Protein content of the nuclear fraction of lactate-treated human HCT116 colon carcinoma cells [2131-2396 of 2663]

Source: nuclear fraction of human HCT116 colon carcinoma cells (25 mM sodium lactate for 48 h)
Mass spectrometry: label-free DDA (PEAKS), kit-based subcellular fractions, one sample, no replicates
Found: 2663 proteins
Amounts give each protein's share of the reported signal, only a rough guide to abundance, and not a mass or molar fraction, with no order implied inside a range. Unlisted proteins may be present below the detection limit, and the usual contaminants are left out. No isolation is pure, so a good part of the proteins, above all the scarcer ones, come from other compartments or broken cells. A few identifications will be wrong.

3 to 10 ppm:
ABHD6  usual location: late endosome membrane and lysosome
ACADM  usual location: mitochondrion
ACOT13  usual location: cytoplasm and cytosol
ACOT8  usual location: peroxisome
ACTBL2  usual location: cytoplasm and cytoskeleton
ALKBH2  usual location: nucleus and nucleolus
AP1M1  usual location: Golgi and cytoplasmic vesicle
ARF5  usual location: Golgi and cytoplasm
ARNT  usual location: nucleus
ARPC4  usual location: cytoplasm and cytoskeleton
BRMS1L  usual location: nucleus
C2orf49  usual location: nucleus
CAPN5
CC2D1A  usual location: cytoplasm and nucleus
CCDC59  usual location: nucleus
CDC23
CDK19  usual location: cytoplasm and perinuclear region
CDK8  usual location: nucleus
CDKN2AIPNL
CDS1  usual location: endoplasmic reticulum
CENPF  usual location: cytoplasm and perinuclear region
CHD3  usual location: nucleus and pml body
CHMP5  usual location: cytoplasm and cytosol
CLASRP  usual location: nucleus
CORO1B  usual location: cytoplasm and cytoskeleton
CRAT  usual location: endoplasmic reticulum and peroxisome
CUL3  usual location: nucleus and Golgi
CWF19L1
DNAJC13  usual location: early endosome and early endosome membrane
DYNC1LI2  usual location: cytoplasm and cytoskeleton
E2F3  usual location: nucleus
ELF2  usual location: nucleus
ELP1  usual location: cytoplasm and nucleus
EMSY  usual location: nucleus
EXOG  usual location: mitochondrion
FARP1  usual location: cell membrane and synapse
FKBP8  usual location: mitochondrion
FXR2  usual location: cytoplasm and cytoplasmic ribonucleoprotein granule
GEMIN2  usual location: nucleus and gem
GEMIN4  usual location: cytoplasm and nucleus
GNAT3  usual location: cytoplasm
GPAA1  usual location: endoplasmic reticulum
GRPEL1  usual location: mitochondrion
HDAC3  usual location: nucleus and chromosome
HEXIM1  usual location: nucleus and cytoplasm
HIP1  usual location: cytoplasm and nucleus
HSPA14  usual location: cytoplasm and cytosol
ILKAP  usual location: cytoplasm
JADE3
JMJD1C  usual location: nucleus
KAT2A  usual location: nucleus and chromosome
KDM5B  usual location: nucleus
KHDRBS3  usual location: nucleus
KIF4A  usual location: nucleus and cytoplasm
LSM14A  usual location: cytoplasm and p-body
MAGI1  usual location: cell junction and tight junction
MED22  usual location: nucleus
MED30  usual location: nucleus
MED31  usual location: nucleus
MGA  usual location: nucleus
MIDEAS  usual location: nucleus
MLLT1  usual location: nucleus
MNAT1  usual location: nucleus
MORC2  usual location: nucleus and cytoplasm
MRPL18  usual location: mitochondrion
MRPL2  usual location: mitochondrion
MRPL32  usual location: mitochondrion
MRPL49  usual location: mitochondrion
MRPS22  usual location: mitochondrion
MRPS23  usual location: mitochondrion
MRPS25  usual location: mitochondrion
MRPS28  usual location: mitochondrion
MTIF2  usual location: mitochondrion
MTX3  usual location: mitochondrion
NABP2  usual location: nucleus
NELFA  usual location: nucleus
NELFB  usual location: nucleus
NFYC  usual location: nucleus
ODR4  usual location: membrane
OGT  usual location: nucleus and cytoplasm
ORC1  usual location: nucleus
PALLD  usual location: cytoplasm and cytoskeleton
PDCD7  usual location: nucleus
PHC3  usual location: nucleus
PHLDA2  usual location: cytoplasm and membrane
POLR1F  usual location: nucleus and nucleolus
POP4  usual location: nucleus and nucleolus
PPFIA1  usual location: cytoplasm and cell cortex
PPP1R12A  usual location: cytoplasm and cytoskeleton
PRCC  usual location: nucleus
PRPF18  usual location: nucleus
PTBP2  usual location: nucleus
PTDSS2  usual location: endoplasmic reticulum
QPCTL  usual location: Golgi
RBM47  usual location: nucleus and cytoplasm
RCC1L  usual location: mitochondrion
RDH11  usual location: endoplasmic reticulum
RPL26L1
RPP25L  usual location: nucleus
SAP30  usual location: nucleus
SBDS  usual location: cytoplasm and nucleus
SDF2L1  usual location: endoplasmic reticulum
SEC24B  usual location: cytoplasmic vesicle and copii-coated vesicle membrane
SGF29  usual location: nucleus
SH3BGRL3  usual location: cytoplasm and cytosol
SLC39A7  usual location: endoplasmic reticulum and Golgi
SPATS2  usual location: cytoplasm
SRFBP1  usual location: cytoplasm and perinuclear region
TAF1  usual location: nucleus
TAF6L  usual location: nucleus
TAF7  usual location: nucleus
TAPBP  usual location: endoplasmic reticulum
TASP1
TEAD3  usual location: nucleus
THEM6  usual location: secreted
TIMM21  usual location: mitochondrion
TIMM8A  usual location: mitochondrion
TMED2  usual location: cytoplasmic vesicle membrane and cytoplasmic vesicle
TMEM14C  usual location: mitochondrion
TMX4  usual location: nucleus and endoplasmic reticulum
TNIK  usual location: nucleus and cytoplasm
TRIM13  usual location: endoplasmic reticulum
UBE2D2
UBE2D3  usual location: cell membrane and endosome membrane
UBQLN1  usual location: cytoplasm and nucleus
UFSP2  usual location: endoplasmic reticulum and cytoplasm
UNC45A  usual location: cytoplasm and perinuclear region
VKORC1L1  usual location: endoplasmic reticulum
WDR48  usual location: nucleus and cytoplasm
YAP1  usual location: cytoplasm and nucleus
ZMYND11  usual location: nucleus and chromosome
ZNF195  usual location: nucleus
ZNF281  usual location: nucleus
ZNF444  usual location: nucleus
ZNF512B  usual location: nucleus

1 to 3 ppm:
ABHD12  usual location: endoplasmic reticulum
AEBP2  usual location: nucleus
AGPAT4  usual location: endoplasmic reticulum
ALG13  usual location: endoplasmic reticulum
ANAPC1
ANKRD22
ARL1  usual location: Golgi and membrane
ATP6V0C  usual location: cytoplasmic vesicle and clathrin-coated vesicle membrane
ATP6V1C1  usual location: cytoplasmic vesicle and secretory vesicle
ATP6V1E1  usual location: apical cell membrane and cytoplasmic vesicle
BBX  usual location: nucleus
BRD9  usual location: nucleus
C8orf82
CDC42BPG  usual location: cytoplasm
CLPTM1  usual location: membrane
CMC1  usual location: mitochondrion
CNOT1  usual location: cytoplasm and p-body
CSNK1G2  usual location: cytoplasm and cell cortex
CSNK1G3  usual location: cytoplasm
DCAF1  usual location: cytoplasm and nucleus
DCAF7  usual location: cytoplasm and nucleus
DCUN1D1  usual location: nucleus and cytoplasm
DECR2  usual location: peroxisome
DHX40
DNAJB12  usual location: endoplasmic reticulum and nucleus
DROSHA  usual location: nucleus and nucleolus
EARS2  usual location: mitochondrion
EIF1B
ERAL1  usual location: mitochondrion
ERGIC3  usual location: endoplasmic reticulum and Golgi
FBXL12
FUNDC1  usual location: mitochondrion
GLCE  usual location: Golgi
GOLM1  usual location: Golgi
GOLT1B  usual location: Golgi
GSK3B  usual location: cytoplasm and nucleus
GTF2H1  usual location: nucleus
GTF2H2C  usual location: nucleus
HMOX1  usual location: endoplasmic reticulum
HMOX2  usual location: microsome membrane and endoplasmic reticulum
HTRA2  usual location: mitochondrion and endoplasmic reticulum
HUWE1  usual location: cytoplasm and nucleus
IDH3A  usual location: mitochondrion
ILK  usual location: cell junction and focal adhesion
IRS1  usual location: cytoplasm and nucleus
ITCH  usual location: cell membrane and cytoplasm
KDM4B  usual location: nucleus
KPNA4  usual location: cytoplasm and nucleus
LPCAT1  usual location: endoplasmic reticulum and Golgi
LPCAT3  usual location: endoplasmic reticulum
LPGAT1  usual location: endoplasmic reticulum
LRRC41
LRRC8E  usual location: cell membrane and endoplasmic reticulum
MAP4K4  usual location: cytoplasm
MAPRE1  usual location: cytoplasm and cytoskeleton
MAZ  usual location: nucleus
MFF  usual location: mitochondrion and peroxisome
MFGE8  usual location: membrane and secreted
MIS12  usual location: chromosome and centromere
MKRN2  usual location: cytoplasm and nucleus
MLYCD  usual location: cytoplasm and mitochondrion
MRPL16  usual location: mitochondrion
MRPL34  usual location: mitochondrion
MRPS18C  usual location: mitochondrion
MRPS24  usual location: mitochondrion
MRPS26  usual location: mitochondrion
MRPS5  usual location: mitochondrion
MRPS6  usual location: mitochondrion
MRPS7  usual location: mitochondrion
NACC1  usual location: nucleus and cytoplasm
NEIL2  usual location: nucleus
NFATC2  usual location: cytoplasm and nucleus
NIPSNAP2  usual location: mitochondrion
NMD3  usual location: cytoplasm and nucleus
PACSIN2  usual location: cytoplasm and cytoskeleton
PAK4  usual location: cytoplasm
PATZ1  usual location: nucleus
PDCD4  usual location: nucleus and cytoplasm
PDHX  usual location: mitochondrion
PELO  usual location: cytoplasm
PFKM  usual location: cytoplasm
PHF20L1  usual location: nucleus
PHLDA1  usual location: cytoplasm and cytoplasmic vesicle
PIP4P1  usual location: late endosome membrane and lysosome
POLE3  usual location: nucleus
POLG  usual location: mitochondrion
PSMA8  usual location: nucleus
PTPN1  usual location: endoplasmic reticulum
PWWP3A  usual location: nucleus
QSER1  usual location: chromosome
RAB6A  usual location: Golgi and cytoplasmic vesicle
RAB6B  usual location: Golgi and endoplasmic reticulum
RAI1  usual location: cytoplasm and nucleus
RBM33  usual location: nucleus and cytoplasm
RBPMS2  usual location: cytoplasm and nucleus
RPP14  usual location: nucleus and nucleolus
RUNX3  usual location: nucleus and cytoplasm
SARS2  usual location: mitochondrion
SDF2  usual location: secreted
SEC14L4
SEC23IP  usual location: cytoplasmic vesicle and copii-coated vesicle membrane
SENP7  usual location: cytoplasm
SERPINE2  usual location: secreted and extracellular space
SETX  usual location: nucleus and nucleoplasm
SLC1A3  usual location: cell membrane
SPINT2  usual location: cell membrane and cytoplasm
SPTLC2  usual location: endoplasmic reticulum
STK39  usual location: cytoplasm and nucleus
SUDS3  usual location: nucleus
SVIL  usual location: cell membrane and cytoplasm
SYT7  usual location: cell membrane and presynaptic cell membrane
TADA1  usual location: nucleus
TAF3  usual location: nucleus
TAF8  usual location: nucleus and cytoplasm
TAOK1  usual location: cytoplasm
TENT2  usual location: cytoplasm and nucleus
TFDP2  usual location: nucleus
TMEM245  usual location: membrane
TTF1  usual location: nucleus and nucleolus
TTF2  usual location: cytoplasm and nucleus
TWNK  usual location: mitochondrion
UQCC3  usual location: mitochondrion
USP10  usual location: cytoplasm and nucleus
VIM  usual location: cytoplasm and cytoskeleton
VPS4A  usual location: late endosome membrane and midbody
VPS72  usual location: nucleus
WDR11  usual location: cytoplasm and cytoskeleton
WLS  usual location: Golgi and cytoplasmic vesicle membrane
XPO7  usual location: cytoplasm and nucleus
YTHDF1  usual location: cytoplasm and p-body
ZNF451  usual location: nucleus and pml body